== NSUN2 RNA cytosine C(5)-methyltransferase NSUN2, Homo sapiens (entries 1 to 269 of 1076) ==

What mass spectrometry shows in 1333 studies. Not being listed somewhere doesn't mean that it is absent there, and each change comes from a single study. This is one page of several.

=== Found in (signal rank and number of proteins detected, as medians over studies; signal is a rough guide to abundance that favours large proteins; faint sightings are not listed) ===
Patu-T cells | #58 of 2800 (1 study)
RC-K8 cells | #120 of 7800 (1 study)
cervical squamous cell carcinoma cells | #150 of 6300 (1 study)
SNU-C5 cells (Homo sapiens with Escherichia coli) | #190 of 9100 (1 study)
urothelial tumoroids | #120 of 3800 (1 study)
osteosarcoma cells | #170 of 7100 (1 study)
SNU-C5 cells | #190 of 8000 (1 study)
THP-1 macrophages (Homo sapiens with Vaccinia virus) | #180 of 7200 (1 study)
urothelial tumor cells | #130 of 3700 (1 study)
NALM-6 cells | #220 of 8100 (1 study)
OCI-Ly1 cells | #230 of 7900 (1 study)
pancreatic stroma | #190 of 5300 (1 study)
HUVEC-CS cells | #200 of 5900 (1 study)
giant cell tumor of bone cells | #240 of 7000 (1 study)
NCI-H1568 cells | #250 of 7200 (1 study)
fibroblasts (Homo sapiens with Human betaherpesvirus 5) | #240 of 6900 (1 study)
1BR3-hTERT cells | #250 of 7400 (1 study)
GSC456 glioblastoma stem cells | #250 of 7000 (1 study)
Hep3B2.1-7 cells | #250 of 6600 (1 study)
SCC61 cells | #180 of 3300 (1 study)
JJN-3 cells | #290 of 8400 (1 study)
TEX cells | #260 of 6800 (1 study)
LM2 cells | #280 of 7400 (1 study)
LM3 cells | #240 of 5300 (1 study)
T2 cells | #230 of 4700 (1 study)
A549 cells (Homo sapiens with Simian adenovirus Y25 with Severe acute respiratory syndrome coronavirus 2) | #260 of 6400 (1 study)
RERF-LC-KJ cells | #190 of 3300 (1 study)
cultured breast cell line | #300 of 6900 (1 study)
WM-266-4 cells | #180 of 2500 (1 study)
MEL202 R625G-DEG cells | #330 of 7900 (1 study)
Flp-In T-REx 293 cells | #340 of 8300 (1 study)
A549-hACE2 cells (Homo sapiens with Severe acute respiratory syndrome coronavirus 2) | #310 of 6700 (1 study)
A549-hACE2 cells | #310 of 6700 (1 study)
T-REx-293 cells | #320 of 7100 (2 studies, 240 to 400)
Flp-In 293 cells | #340 of 7700 (1 study)
bladder cancer cell lines | #270 of 4900 (1 study)
HEK293 Flp-In cells | #380 of 8400 (1 study)
SeAx cells | #250 of 3500 (1 study)
MCF7 and T47D cells | #380 of 7400 (1 study)
mammary epithelial and breast cancer cell lines | #290 of 4300 (1 study)
urothelial cells | #380 of 7500 (1 study)
urothelial cells (Homo sapiens with BK polyomavirus) | #380 of 7500 (1 study)
RKO cells | #320 of 5200 (9 studies, middle half 280 to 380)
cancer cell lines | #380 of 6900 (2 studies, 110 to 640)
naive pluripotent stem cells | #300 of 4300 (1 study)
A549 cells (Homo sapiens with Human adenovirus C serotype 5) | #350 of 5600 (1 study)
SW480 and SW620 cells | #290 of 3700 (1 study)
HaCaT cells (Homo sapiens with Human alphaherpesvirus 1) | #360 of 5800 (1 study)
K029A cells | #390 of 6600 (1 study)
DU145 cells | #380 of 6200 (2 studies, 340 to 410)
tumor pericytes | #360 of 5600 (1 study)
HK-2 cells (Homo sapiens with Severe acute respiratory syndrome coronavirus 2) | #320 of 4300 (1 study)
QBI-293 cells | #420 of 7000 (1 study)
EGI-1 cells | #380 of 5800 (1 study)
MDA-MB-468 cells | #380 of 5600 (5 studies, 280 to 800)
HPAC cells | #250 of 2400 (3 studies, 130 to 260)
PNT1A cells | #370 of 5300 (1 study)
SCaBER cells | #380 of 5400 (1 study)
head and neck squamous cell carcinoma tumor | #500 of 9200 (1 study)
PLB-985 cells | #400 of 5900 (1 study)
BT-20 cells | #410 of 6000 (2 studies, 230 to 580)
PSN1 cells | #500 of 8900 (1 study)
KCNR cells | #500 of 8700 (1 study)
mesangial cells | #450 of 6800 (1 study)
LNCaP-abl cells | #240 of 1900 (1 study)
THP-1 cells (Homo sapiens with Semliki Forest virus) | #390 of 4900 (1 study)
KBM-7 cells | #480 of 7500 (1 study)
HT-1080 cells | #390 of 5000 (5 studies, 310 to 1000)
SNU-423 cells | #450 of 6600 (1 study)
MD55A3 cells | #490 of 7700 (1 study)
LS180 cells | #590 of 11000 (1 study)
ovarian clear cell carcinoma cells | #440 of 6100 (1 study)
SiHa cells (Homo sapiens with Human papillomavirus type 16) | #360 of 3900 (1 study)
NCI-H929 cells | #520 of 8500 (1 study)
OECM-1 cells | #460 of 6700 (1 study)
GP2d cells | #460 of 6200 (1 study)
Caco-2 cells (Homo sapiens with Severe acute respiratory syndrome coronavirus 2) | #420 of 5100 (4 studies, 280 to 660)
HCCLM3 cells | #450 of 5800 (1 study)
MFM223 and MDA-MB-231 cells | #500 of 6900 (1 study)
MAST109 cells | #560 of 8700 (1 study)
1321N1 cells | #630 of 11000 (1 study)
cultured cancer cells | #550 of 8300 (1 study)
AMO-1 cells | #380 of 3900 (2 studies, 260 to 500)
H4 neuroglioma cells | #360 of 3500 (1 study)
GAMG cells | #520 of 7000 (2 studies, 420 to 620)
dermal microvascular endothelial cells | #510 of 6700 (2 studies, 490 to 530)
MOLT-4 cells | #470 of 5600 (2 studies, 340 to 590)
fibroblasts (Homo sapiens with Murine respirovirus) | #540 of 7300 (1 study)
iPSC-derived neuronal cells | #560 of 7600 (1 study)
A431/CCKBR cells | #380 of 3500 (1 study)
OE33 cells | #440 of 4600 (2 studies, 170 to 700)
SK-N-SH cells (Homo sapiens with Severe acute respiratory syndrome coronavirus 2) | #440 of 4600 (1 study)
Mast97 cells | #610 of 8700 (1 study)
NB4 cells | #460 of 4900 (2 studies, 440 to 470)
BxPC-3 cells | #380 of 3300 (3 studies, 380 to 440)
KMS-34 cells | #450 of 4700 (1 study)
OCI-AML3 cells | #430 of 4300 (3 studies, 430 to 1800)
LP-1 cells | #600 of 8100 (1 study)
TIG-3 cells | #560 of 6700 (1 study)
SIG-M5 cells | #520 of 5800 (1 study)
pancreatic cancer cell lines | #410 of 3500 (1 study)
ACH-3P cells | #350 of 2600 (1 study)
stem cell-derived cerebral organoids | #520 of 5600 (1 study)
UM-UC-3 cells | #450 of 4100 (2 studies, 410 to 480)
SUM159PT cells | #520 of 5600 (6 studies, 210 to 850)
U1 cells (Homo sapiens with Human immunodeficiency virus 1) | #560 of 6400 (1 study)
Panc 10.05 cells | #520 of 5500 (1 study)
SUIT-2.028 cells | #290 of 1700 (1 study)
MDA-MB-231-LM2 cells | #530 of 5600 (1 study)
pancreatic cancer cells | #560 of 6300 (3 studies, 460 to 1300)
H1944 cells | #370 of 2700 (1 study)
293T cells (Homo sapiens with Severe acute respiratory syndrome coronavirus 2) | #620 of 7600 (1 study)
Ewing sarcoma xenograft tumors (Homo sapiens with Mus musculus) | #530 of 5600 (1 study)
fibroblasts (Homo sapiens with human cytomegalovirus) | #580 of 6600 (1 study)
HFFF-TERT fibroblasts (Homo sapiens with Vaccinia virus) | #610 of 6900 (2 studies, 600 to 610)
MKN cells | #340 of 2200 (1 study)
HFFF-TERT fibroblasts | #600 of 6900 (2 studies, 590 to 620)
SW1990 cells | #610 of 7000 (1 study)
lymphoblastoid cells | #440 of 3600 (2 studies, 140 to 740)
SU.86.86 cells | #650 of 7900 (1 study)
lymphoma cell lines | #710 of 9100 (1 study)
NCI-H292 cells | #330 of 2000 (1 study)
EBC-1 cells | #530 of 5000 (2 studies, 400 to 650)
SCC13 cells | #500 of 4400 (1 study)
VCaP cells | #600 of 6300 (2 studies, 250 to 940)
H4 cells | #540 of 5100 (1 study)
MDA-MB-435 cells | #340 of 2000 (1 study)
luminal progenitor cells | #580 of 5800 (1 study)
renal proximal tubular epithelial cells (Homo sapiens with BK polyomavirus) | #660 of 7500 (1 study)
A-498 cells | #560 of 5300 (2 studies, 450 to 670)
A549-ACE2 cells (Homo sapiens with Severe acute respiratory syndrome coronavirus 2) | #580 of 5700 (3 studies, 370 to 1600)
QH cells | #460 of 3500 (1 study)
renal proximal tubular epithelial cells | #670 of 7500 (1 study)
BeWo b30 cells | #490 of 4000 (1 study)
SW620 cells | #550 of 5000 (6 studies, 330 to 720)
SCC-25 cells | #440 of 3300 (1 study)
Panc-1 cells | #590 of 5600 (8 studies, middle half 550 to 810)
trophectoderm-like cells | #730 of 8600 (1 study)
K562 cells | #600 of 5900 (24 studies, middle half 410 to 730)
AsPC-1 cells | #500 of 4000 (3 studies, 480 to 680)
acute myeloid leukemia cells | #520 of 4300 (1 study)
HEK293A cells | #520 of 4400 (1 study)
BT-474 cells | #600 of 5800 (4 studies, 390 to 960)
NCI-H1650 cells | #460 of 3300 (1 study)
NCH82 cells | #410 of 2600 (1 study)
KG-1 cells | #620 of 6000 (1 study)
ERα-CALUX cells | #550 of 4700 (1 study)
BT-549 cells | #620 of 5900 (4 studies, 340 to 1100)
BPH1 cells | #320 of 1600 (1 study)
HAP1 cells | #680 of 7000 (12 studies, middle half 460 to 1100)
LUHMES cells | #560 of 4700 (2 studies, 420 to 700)
RS4;11 cells | #620 of 5800 (1 study)
PL-21 cells | #620 of 5700 (1 study)
pluripotent stem cells | #620 of 5600 (1 study)
A549-ACE2 cells | #620 of 5700 (3 studies, 420 to 1600)
MKL-1 cells (Homo sapiens with Merkel cell polyomavirus) | #520 of 3900 (1 study)
Ramos cells | #550 of 4500 (5 studies, 390 to 860)
CD34+ hematopoietic stem/progenitor cells | #690 of 7000 (1 study)
A375 cells | #620 of 5600 (16 studies, middle half 520 to 770)
WM239A cells | #700 of 7200 (1 study)
H441 cells | #720 of 7600 (3 studies, 590 to 1500)
HEK293 cells | #620 of 5400 (53 studies, middle half 380 to 880)
D283 Med cells | #820 of 9600 (1 study)
OCI-AML5 cells | #640 of 5900 (1 study)
MNT-1 cells | #640 of 5800 (2 studies, 300 to 990)
293T cells | #620 of 5400 (2 studies, 600 to 640)
SQ20B cells | #480 of 3200 (1 study)
ML-2 cells | #640 of 5800 (1 study)
SiHa cells | #320 of 1400 (1 study)
HFFF-TERT fibroblasts (Homo sapiens with Human betaherpesvirus 5) | #710 of 7000 (2 studies, 660 to 760)
osteoblasts | #720 of 7100 (1 study)
786-O cells | #370 of 1900 (2 studies, 320 to 420)
Expi293F cells | #500 of 3400 (1 study)
KYSE-270 cells | #780 of 8300 (1 study)
MIA PaCa-2 cells | #610 of 5100 (13 studies, middle half 470 to 750)
HLE-B3 cells | #590 of 4600 (1 study)
Jurkat cells | #650 of 5600 (19 studies, middle half 450 to 980)
MRC-5 cells (Homo sapiens with Simian adenovirus Y25 with Severe acute respiratory syndrome coronavirus 2) | #660 of 5900 (1 study)
HPNE cells | #610 of 4900 (1 study)
iPSC-derived endothelial cells | #710 of 6700 (1 study)
SD-1 cells | #660 of 5700 (1 study)
A549 cells (Homo sapiens with Influenza B virus) | #640 of 5300 (1 study)
A549 cells (Homo sapiens with Influenza A virus) | #730 of 7100 (4 studies, 550 to 1000)
HL-60 cells | #590 of 4600 (6 studies, 300 to 3400)
intermediate monocytes | #560 of 4100 (1 study)
UMRC-2 cells | #430 of 2400 (1 study)
Huh1 cells | #670 of 5900 (2 studies, 380 to 960)
A549 cells | #690 of 6200 (32 studies, middle half 490 to 880)
HEK293T cells | #620 of 5100 (48 studies, middle half 440 to 750)
gastric cancer cell lines | #760 of 7500 (1 study)
SW48 cells | #520 of 3400 (1 study)
NCI-H23 cells | #660 of 5400 (2 studies, 420 to 890)
HT-29 cells | #760 of 7100 (6 studies, 370 to 1500)
MelJuSo cells | #640 of 5000 (2 studies, 560 to 710)
H1792 cells | #480 of 2900 (1 study)
embryoid bodies | #760 of 7200 (1 study)
iPSC-derived neural cells | #820 of 8300 (1 study)
H292 cells | #370 of 1700 (1 study)
low-grade serous ovarian carcinoma cell lines | #670 of 5500 (1 study)
C-28/I2 cells | #560 of 3800 (1 study)
A549 cells (Homo sapiens with Severe acute respiratory syndrome coronavirus 2) | #580 of 4100 (4 studies, 290 to 1200)
PC-3 and PC-3M cells | #460 of 2600 (1 study)
OPM-2 cells | #820 of 8100 (1 study)
ME-1 cells | #690 of 5800 (1 study)
143B cells | #620 of 4500 (1 study)
MCF7-TR cells | #510 of 3100 (1 study)
MDA-MB-231 cells | #590 of 4200 (39 studies, middle half 500 to 880)
Kasumi-1 cells | #650 of 5000 (2 studies)
NB1 cells | #840 of 8300 (2 studies, 340 to 1300)
hESC-derived organoids | #780 of 7200 (1 study)
VM-Cub-1 cells | #450 of 2400 (1 study)
Caco-2 cells | #620 of 4500 (7 studies, 240 to 1400)
epithelial cells | #490 of 2900 (1 study)
HMy2.C1R cells | #810 of 7700 (1 study)
OVCAR-8 cells | #720 of 6000 (3 studies, 540 to 1300)
RD cells (Homo sapiens with Enterovirus A71) | #480 of 2600 (1 study)
NT2-D1 cells | #650 of 4800 (1 study)
SW1463 cells | #870 of 8600 (1 study)
kidney tubular epithelial cells | #900 of 9200 (1 study)
SH-SY5Y cells | #790 of 7100 (16 studies, middle half 580 to 1000)
Calu-3 cells (Homo sapiens with Severe acute respiratory syndrome coronavirus 2) | #810 of 7400 (4 studies, 460 to 1100)
SW480 cells | #760 of 6500 (9 studies, middle half 690 to 990)
WaGa cells (Homo sapiens with Merkel cell polyomavirus) | #610 of 4200 (1 study)
H9 embryonic stem cells | #640 of 4600 (1 study)
pleura | #700 of 5500 (1 study)
ABC-1 cells | #550 of 3300 (1 study)
HEL92.1.7 cells | #720 of 5800 (1 study)
KM12L4a cells | #710 of 5600 (1 study)
OKF6/TERT1 cells | #610 of 4100 (1 study)
SKM-1 cells | #740 of 6000 (1 study)
induced pluripotent stem cells | #800 of 7000 (20 studies, middle half 620 to 1000)
THP-1 cells (Homo sapiens with Mycobacterium marinum) | #530 of 3100 (1 study)
Calu-3 cells | #830 of 7400 (2 studies, 740 to 930)
MEG-01 cells | #830 of 7300 (2 studies, 790 to 860)
T47D cells | #630 of 4300 (8 studies, middle half 570 to 780)
Huh7 cells (Homo sapiens with Severe acute respiratory syndrome coronavirus 2) | #740 of 5900 (2 studies, 400 to 1100)
HCC827 cells | #650 of 4500 (2 studies, 200 to 1100)
SK-BR-3 cells | #730 of 5600 (3 studies, 570 to 2000)
CD4+CCR6+ T cells | #690 of 5000 (1 study)
HEK293T cells (Homo sapiens with Severe acute respiratory syndrome coronavirus 2) | #710 of 5200 (1 study)
HPAF-II cells | #600 of 3800 (2 studies, 570 to 640)
Huh7 cells (Homo sapiens with MERS coronavirus) | #810 of 6900 (1 study)
Hs 578T cells | #730 of 5600 (2 studies, 600 to 860)
Ewing sarcoma cells | #840 of 7300 (1 study)
LNCaP cells | #690 of 5000 (8 studies, middle half 540 to 910)
OV81.2 cells | #840 of 7200 (1 study)
U2OS cells | #700 of 5000 (19 studies, middle half 430 to 1000)
92-1 cells | #540 of 2900 (1 study)
MCF-7 cells | #650 of 4200 (35 studies, middle half 520 to 810)
HCT116 cells | #710 of 5100 (34 studies, middle half 570 to 1200)
LS1034 cells | #890 of 7900 (1 study)
SK-N-BE(2) cells (Homo sapiens with Human alphaherpesvirus 3) | #750 of 5600 (1 study)
SKOV3-IP1 cells | #800 of 6300 (1 study)
HMC3 cells | #910 of 8100 (2 studies, 530 to 1300)
OCI-AML2 cells | #790 of 6100 (1 study)
exocrine pancreas parenchyma | #780 of 5900 (1 study)
UPMM3 cells | #580 of 3200 (1 study)
H460 cells | #700 of 4800 (2 studies, 550 to 850)
2102Ep cells | #580 of 3200 (1 study)
SET-2 cells | #790 of 5900 (1 study)
triple-negative breast cancer cells | #490 of 2300 (1 study)
iPS cells | #600 of 3400 (5 studies, 450 to 1200)
PeTa cells | #630 of 3700 (1 study)
U937 cells | #800 of 5800 (5 studies, 350 to 1100)
HCC1937 cells | #670 of 4100 (1 study)
UPMM2 cells | #570 of 3000 (1 study)
DLD-1 cells | #650 of 3800 (9 studies, middle half 570 to 970)
DKFZ-BT40 cells | #790 of 5600 (1 study)
MRC-5 cells | #720 of 4700 (2 studies, 710 to 730)